Title: Rattus norvegicus Larp7 (La-related protein 7) [Q5XI01]

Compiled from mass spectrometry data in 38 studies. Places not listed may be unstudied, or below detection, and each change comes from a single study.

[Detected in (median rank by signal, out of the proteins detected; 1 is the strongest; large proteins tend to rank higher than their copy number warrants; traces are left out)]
  R28 cells [rank 390 of 4200 (1 study)]
  NR8383 cells [rank 810 of 6000 (1 study)]
  heart primordium [rank 990 of 7200 (1 study)]
  INS-1 832/13 cells [rank 730 of 3200 (1 study)]
  primitive heart tube [rank 1100 of 7100 (1 study)]
  INS-1 cells [rank 970 of 5000 (1 study)]
  cardiomyocytes [rank 1300 of 5500 (1 study)]
  thymus [rank 1400 of 3800 (1 study)]
  RCS cells [rank 1300 of 3400 (1 study)]
  cultured neuronal cells [rank 1900 of 6300 (1 study)]
  kidney [rank 2200 of 7600 (2 studies, 1400 to 3000)]
  spleen [rank 1400 of 2600 (1 study)]
  INS-1E cells [rank 2800 of 10000 (1 study)]
  astrocytes [rank 1800 of 3700 (1 study)]
  testis [rank 2000 of 4200 (2 studies, 1700 to 2300)]
  liver [rank 2000 of 3500 (3 studies, 1900 to 2500)]
  neurointermediate lobe of pituitary [rank 2900 of 7400 (2 studies, 2500 to 3200)]
  atrial cardiomyocytes [rank 2200 of 4400 (1 study)]
  nucleus accumbens [rank 2500 of 4600 (1 study)]
  hippocampus [rank 3500 of 8000 (3 studies, 2900 to 5100)]
  spermatids [rank 2600 of 4200 (1 study)]
  PC12 cells [rank 2600 of 3900 (1 study)]
  spinal cord [rank 3200 of 6000 (2 studies, 2900 to 3500)]
  bone marrow mesenchymal stromal cells [rank 3500 of 7300 (1 study)]
  lung [rank 3000 of 5100 (3 studies, 1500 to 4300)]
  spermatocytes [rank 2800 of 4300 (1 study)]
  Sertoli cells [rank 2900 of 4400 (1 study)]
  heart [rank 3600 of 6500 (2 studies, 3300 to 4000)]
  trigeminal ganglion [rank 3100 of 4800 (1 study)]
  frontal cortex [rank 3200 of 4800 (1 study)]
  cortical neurons [rank 3100 of 4700 (1 study)]
  glomerulus [rank 3800 of 6200 (1 study)]
  cerebellum molecular layer [rank 3500 of 5100 (1 study)]
  kidney tubules [rank 3900 of 5900 (1 study)]

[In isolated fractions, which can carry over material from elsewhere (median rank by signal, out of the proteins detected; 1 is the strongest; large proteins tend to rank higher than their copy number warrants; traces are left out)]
  INS-1E cells, nucleus [rank 1400 of 9300 (1 study)]
  INS-1E cells, membranes [rank 1700 of 9300 (1 study)]
  liver, microsomes [rank 1300 of 5400 (1 study)]

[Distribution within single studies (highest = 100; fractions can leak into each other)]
  testis 100, lung 60, kidney 38
  fractions of INS-1E cells: nucleus 100, membranes 58, whole 31, cytoplasm 16

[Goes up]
  membrane-enriched fraction of rat L6 myoblast cell line differentiated into myotubes | 3 days of differentiation vs undifferentiated myoblasts | 1.4× (n=3)
  membrane-enriched fraction of rat L6 myoblast cell line differentiated into myotubes | 7-day myotubes vs undifferentiated myoblasts | 1.6× (n=3)

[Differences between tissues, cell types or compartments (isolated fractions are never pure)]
  Rattus norvegicus INS-1E cells | cytoplasm vs total lysate | 2.4× lower (n=3)
  Rattus norvegicus INS-1E cells | membrane fraction vs total lysate | 1.6× higher (n=3)
  Rattus norvegicus INS-1E cells | nucleus vs total lysate | 3.1× higher (n=3)
  Rattus norvegicus | testis vs kidney | 2.7× higher (n=4)